## Trypanosoma cruzi Kinesin motor domain-containing protein (TCDM_01537)

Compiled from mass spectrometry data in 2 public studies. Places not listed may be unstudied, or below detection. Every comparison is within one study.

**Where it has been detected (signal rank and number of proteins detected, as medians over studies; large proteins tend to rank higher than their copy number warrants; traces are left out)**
• cultured cells; no. 460 of 3400 (2 studies, 400 to 530)
• cultured cells (Trypanosoma cruzi with Rattus norvegicus); no. 600 of 3100 (1 study)

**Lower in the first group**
• Trypanosoma cruzi Sylvio X10 metacyclic trypomastigotes purified from culture vs Trypanosoma cruzi Sylvio X10 epimastigotes from axenic culture; metacyclic trypomastigotes vs epimastigotes: 1.9-fold (n=4)
• Trypanosoma cruzi Sylvio X10 amastigotes purified from infected H9-C2 cardiomyocyte cultures vs Trypanosoma cruzi Sylvio X10 epimastigotes from axenic culture; amastigotes vs epimastigotes: 1.4-fold (n=4)
• Trypanosoma cruzi Sylvio X10 cell culture-derived trypomastigotes from infected H9-C2 cardiomyocyte cultures vs Trypanosoma cruzi Sylvio X10 epimastigotes from axenic culture; cell-derived trypomastigotes vs epimastigotes: 1.7-fold (n=4)